Title: Tyramine

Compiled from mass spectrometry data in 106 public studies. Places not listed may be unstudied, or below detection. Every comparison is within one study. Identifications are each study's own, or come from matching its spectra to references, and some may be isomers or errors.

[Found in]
feces (Mus musculus) — 7 studies
feces (Homo sapiens) — 6 studies
urine (Homo sapiens) — 5 studies
cecal contents (Mus musculus) — 5 studies
liver (Mus musculus) — 4 studies
skeletal muscle (Bos taurus) — 3 studies
blood serum (Homo sapiens) — 3 studies
feces (microbial community with Homo sapiens) — 3 studies
feces (Acinonyx jubatus) — 2 studies
leaf (Arabidopsis thaliana) — 2 studies
blood plasma (Mus musculus) — 2 studies
cerebral cortex (Mus musculus) — 2 studies
blood serum (Mus musculus) — 2 studies
edible part (Allium cepa) — 1 study
whole animal (Aphaenogaster picea) — 1 study
whole body (Apis mellifera) — 1 study
gut (Apis mellifera) — 1 study
brain (Apis mellifera) — 1 study
shoot (Arabidopsis thaliana) — 1 study
seedling (Arabidopsis thaliana) — 1 study
inflorescence (Arabidopsis thaliana) — 1 study
root (Arabidopsis thaliana) — 1 study
cultured cells (Beauveria bassiana) — 1 study
edible part (Beta vulgaris) — 1 study
whole animal (Caenorhabditis elegans) — 1 study
ileum (Canis lupus familiaris) — 1 study
colon (Canis lupus familiaris) — 1 study
rectum (Canis lupus familiaris) — 1 study
blood serum (Canis lupus familiaris) — 1 study
edible part (Capsicum annuum) — 1 study
mother bulb (Corydalis yanhusuo) — 1 study
son bulb (Corydalis yanhusuo) — 1 study
head (Drosophila melanogaster) — 1 study
larva (Duponchelia fovealis with Beauveria bassiana) — 1 study
cultured cells (Eggerthella lenta) — 1 study
fruit (Eriobotrya japonica) — 1 study
feces (Felis catus) — 1 study
cultured cells (Fusobacterium nucleatum) — 1 study
thallus (Gracilaria) — 1 study
latex (Hevea brasiliensis) — 1 study
blood plasma (Homo sapiens) — 1 study
feces (Homo sapiens with microbial community) — 1 study
saliva (Homo sapiens) — 1 study
tumor-associated myeloid cells (Homo sapiens) — 1 study
glioblastoma cells (Homo sapiens) — 1 study
embryo (Hordeum vulgare) — 1 study
thallus (Macrocystis) — 1 study
pupa (Megachile rotundata) — 1 study
cecal contents (Mesocricetus auratus) — 1 study
bone marrow (Mus musculus) — 1 study
feces (Mus musculus with Bacteroides acidifaciens) — 1 study
feces (Mus musculus with Clostridia) — 1 study
feces (Mus musculus with Escherichia coli) — 1 study
hypothalamus (Mus musculus) — 1 study
nucleus accumbens (Mus musculus) — 1 study
cecal contents (Mus musculus with Clostridioides difficile) — 1 study
quadriceps muscle (Mus musculus) — 1 study
cecal contents (Mus musculus with Bacteroides thetaiotaomicron with Collinsella aerofaciens with Eubacterium rectale with Parabacteroides distasonis with Edwardsiella tarda) — 1 study
cecal contents (Mus musculus with Bacteroides thetaiotaomicron with Collinsella aerofaciens with Eubacterium rectale with Parabacteroides distasonis with Edwardsiella tarda with Clostridium sporogenes) — 1 study
feces (Mus musculus with Bacteroides thetaiotaomicron with Collinsella aerofaciens with Eubacterium rectale with Parabacteroides distasonis with Edwardsiella tarda) — 1 study
feces (Mus musculus with Bacteroides thetaiotaomicron with Collinsella aerofaciens with Eubacterium rectale with Parabacteroides distasonis with Edwardsiella tarda with Clostridium sporogenes) — 1 study
urine (Mus musculus) — 1 study
urine (Mus musculus with Bacteroides thetaiotaomicron with Collinsella aerofaciens with Eubacterium rectale with Parabacteroides distasonis with Edwardsiella tarda) — 1 study
urine (Mus musculus with Bacteroides thetaiotaomicron with Collinsella aerofaciens with Eubacterium rectale with Parabacteroides distasonis with Edwardsiella tarda with Clostridium sporogenes) — 1 study
kidney (Mus musculus) — 1 study
lung (Mus musculus) — 1 study
skeletal muscle (tibialis anterior) (Mus musculus) — 1 study
skeletal muscle (upper arm) (Mus musculus) — 1 study
cecum (Mus musculus with Escherichia coli) — 1 study
cecum (Mus musculus) — 1 study
heart (Mus musculus) — 1 study
tumor-associated myeloid cells (Mus musculus) — 1 study
dorsal root ganglion (Mus musculus) — 1 study
colon contents (Mus musculus) — 1 study
bone marrow-derived macrophages (Mus musculus) — 1 study
stomach contents (Mus musculus) — 1 study
gastrocnemius muscle (Mus musculus) — 1 study
3T3-L1 cells (Mus musculus) — 1 study
edible part (Musa acuminata) — 1 study
edible part (Ocimum basilicum) — 1 study
sake (Oryza sativa) — 1 study
flag leaf (Oryza sativa) — 1 study
leaf (Oryza sativa) — 1 study
rumen fluid (Ovis aries) — 1 study
fruit (Phoenix dactylifera) — 1 study
cultured cells (Porphyromonas gingivalis) — 1 study
brain (Rattus norvegicus) — 1 study
kidney (Rattus norvegicus) — 1 study
adrenal gland (Rattus norvegicus) — 1 study
colon (Rattus norvegicus) — 1 study
cultured cells (Salmonella enterica subsp. enterica serovar Typhimurium) — 1 study
leaf (Sisymbrium officinale) — 1 study
edible part (Solanum lycopersicum) — 1 study
edible part (Solanum tuberosum) — 1 study
edible part (Spinacia oleracea) — 1 study
flag leaf (Triticum aestivum) — 1 study
cultured cells (Veillonella parvula) — 1 study
leaf (Zea mays) — 1 study
small intestine contents (microbial community with Mus musculus) — 1 study
cecal contents (microbial community with Mus musculus) — 1 study
stromatolite mat (microbial community) — 1 study
feces (microbial community with Mus musculus) — 1 study
feces (microbial community with Canis lupus familiaris) — 1 study
cultured cells (microbial community) — 1 study

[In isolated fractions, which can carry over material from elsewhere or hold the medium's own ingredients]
cultured cells, ethyl acetate extract of culture broth (Escherichia coli) — 1 study
HT-29 cells, culture medium (Homo sapiens) — 1 study
Caco-2 cells, culture medium (Homo sapiens) — 1 study
cultured cells, culture medium (Veillonella parvula) — 1 study
feces, extracellular vesicles (microbial community with Homo sapiens) — 1 study

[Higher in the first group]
serum of adult male mice | 24 h fasted vs fed, both saline-treated | 2.7x (n=4)
cecal contents of C57BL/6 mice | DSS colitis (1.5% DSS for 5 days) vs control | 1400x (n=5)
cecal contents of adult male Swiss Webster mice | conventional microbiota vs germ-free | 3.3x (n=3)
Salmonella Typhimurium ATCC 14028 cells grown in Luria-Bertani medium | LPM 20 h vs LPM 4 h | 2.3x (n=3)
cell-free conditioned ZMB1 medium from Enterococcus faecalis Symbioflor cultures vs cell-free ZMB1 chemically defined bacterial culture medium | Enterococcus faecalis conditioned medium vs uninoculated medium | quantified only in E. faecalis (n=3)
feces of weaned piglets | day 6 vs day -1 in sham-dosed controls | 400x (n=4)
extracellular vesicles isolated from stool of adults | colorectal cancer vs healthy control | 1.5x (n=36)
feces of adult male Swiss Webster mice | conventional microbiota vs germ-free | 3.9x (n=3)
feces of infants and young children | age 6 months vs birth | 3.4x (n=40)
feces of infants and young children | age 24 months vs birth | 8.5x (n=40)
feces of adult humans | Crohn disease vs healthy controls | 8.7x (n=16)
feces of adult male C57BL/6 mice | Altered Schaedler flora colonization vs germ-free | 2.1x (n=6)
feces of adult male C57BL/6 mice | specific pathogen free microbiota vs germ-free | 7x (n=6)
flag leaves of bread wheat cultivar Sonalika | high temperature vs control temperature, 7 days | 1.9x (n=6)
flag leaves of stay-green bread wheat genotype | high temperature vs control temperature, 7 days | 8.1x (n=6)
flag leaves of stay-green bread wheat genotype | high temperature vs control temperature, 10 days | 5.5x (n=6)
gastrocnemius muscle of 11-week-old male C57BL/6J mice | 7 days hindlimb immobilization vs control | 1.6x (n=4)
gastrocnemius muscle of 11-week-old male C57BL/6J mice | FoxO1 transgenic vs wild type | 2.2x (n=4)
guts (crop removed) of Apis mellifera worker honeybees | day 1 workers vs newly emerged workers (day 0) | 15x (n=15)
guts (crop removed) of Apis mellifera worker honeybees | day 3 workers vs newly emerged workers (day 0) | 27x (n=15)
guts (crop removed) of Apis mellifera worker honeybees | day 5 workers vs newly emerged workers (day 0) | 23x (n=15)
guts (crop removed) of Apis mellifera worker honeybees | nurse workers (days 7-10) vs newly emerged workers (day 0) | 16x (n=15); this study has 2 more such comparisons
12-day-old Arabidopsis thaliana Col-0 seedlings | acc1-5 mutant vs wild type | 2.8x (n=7)
cooked pectoralis profundus muscle of Black Angus cattle | pasture-finished vs grain-finished | 55x (n=18)

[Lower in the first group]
mouse 3T3-L1 cells | MDI differentiation day 2 vs undifferentiated | 2.4x (n=3)
mouse 3T3-L1 cells | MDI differentiation day 4 vs undifferentiated | 3.5x (n=3)
mouse 3T3-L1 cells | MDI differentiation day 8 vs undifferentiated | 3.7x (n=3)
brains of honeybee workers | workers aged 1 day vs newly emerged workers | 1.9x (n=15)
brains of honeybee workers | workers aged 3 days vs newly emerged workers | 3.9x (n=15)
brains of honeybee workers | workers aged 5 days vs newly emerged workers | 3.8x (n=15)
brains of honeybee workers | nurses aged 7-10 days vs newly emerged workers | 3.7x (n=15); this study has 2 more such comparisons
cecal contents of adult C57BL/6 mice | streptomycin treatment vs untreated | 2.9x (n=4)
luminal contents of the cecum of C57BL/6 mice | amoxicillin vs vehicle | 2.4x (n=6)
luminal contents of the colon of C57BL/6 mice | amoxicillin vs vehicle | 3.8x (n=5)
Salmonella Typhimurium ATCC 14028 cells grown in Luria-Bertani medium | LPM virulence-inducing medium (4 h) vs LB rich medium | 3.6x (n=3)
feces of germ-free C57BL/6 mice | Bacteroides acidifaciens colonization vs germ-free | 1.7x (n=4)
feces of germ-free C57BL/6 mice | Escherichia coli colonization vs germ-free | 1.7x (n=3)
liver of adult male C57BL/6J mice | CSF1-Fc vs saline, both after 24 h fast | 1.5x (n=4)
mother bulbs of field-grown Corydalis yanhusuo | maturity period vs expansion period | 4.9x (n=3)
son bulbs of field-grown Corydalis yanhusuo | maturity period vs expansion period | 8.1x (n=3)
urine of patients with lung cancer | last week before death vs more than 12 weeks before death | 2.3x (n=26)
whole Caenorhabditis elegans worms | fasting for 4 hours vs fed ad libitum | 3.4x (n=3)

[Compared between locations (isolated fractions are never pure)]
gastrointestinal tract samples of dogs | ileum vs duodenum | quantified only in ileum (n=6)
Corydalis yanhusuo | son bulb vs mother bulb, maturity period | 2.3x lower (n=3)